== Arf-GAP with GTPase, ANK repeat and PH domain-containing protein 2 (AGAP2) in Sus scrofa [A0A287BC30] ==

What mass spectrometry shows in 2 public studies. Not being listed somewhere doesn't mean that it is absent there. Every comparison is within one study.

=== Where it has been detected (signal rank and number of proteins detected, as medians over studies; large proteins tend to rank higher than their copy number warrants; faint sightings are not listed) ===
• caudate nucleus  no. 770 of 5100 (1 study)
• cerebral cortex  no. 1000 of 4600 (1 study)
• pituitary gland  no. 4000 of 6400 (1 study)